I79_013731, Myb-binding protein 1A in Cricetulus griseus [G3HSA2]

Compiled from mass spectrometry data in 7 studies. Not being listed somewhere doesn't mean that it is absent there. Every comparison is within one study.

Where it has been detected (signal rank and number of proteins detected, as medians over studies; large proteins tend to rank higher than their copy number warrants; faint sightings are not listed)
CHO-K1GS cells [#43 of 4700 (1 study)]
CHO-K1 cells [#190 of 3000 (5 studies, 62 to 430)]
CHO cells [#300 of 1100 (1 study)]

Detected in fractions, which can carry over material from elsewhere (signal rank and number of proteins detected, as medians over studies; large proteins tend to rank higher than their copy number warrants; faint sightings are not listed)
CHO cells, subcellular fractions pooled [#670 of 4600 (1 study)]

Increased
concentrated feed (hyperosmolality) vs control medium addition, day 6, in CHO DP-12 cells in fed-batch suspension culture, day 6: 1.8× (n=4)
concentrated feed (hyperosmolality) vs control medium addition, day 8, in CHO DP-12 cells in fed-batch suspension culture, day 8: 1.6× (n=4)

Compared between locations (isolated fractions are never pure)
small extracellular vesicles vs microvesicles, late death phase, in Cricetulus griseus CHO-K1 cells: 4.6× lower (n=2)